**Candida albicans orf19.7210 (UPF0103-domain-containing protein) [A0A1D8PFU2]**

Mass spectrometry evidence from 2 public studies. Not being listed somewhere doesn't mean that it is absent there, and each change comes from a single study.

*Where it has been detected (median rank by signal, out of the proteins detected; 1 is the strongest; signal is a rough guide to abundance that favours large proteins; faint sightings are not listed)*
- cultured cells  rank 2200 of 3300 (1 study)
- bone marrow-derived macrophages (Mus musculus with Candida albicans)  rank 5400 of 9300 (1 study)

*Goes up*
- Candida albicans SC5314 cells; YNB-NAG vs YNB minimal medium: 2-fold (n=4)
- Candida albicans SC5314 cells; Lee medium vs YNB minimal medium: 4-fold (n=4)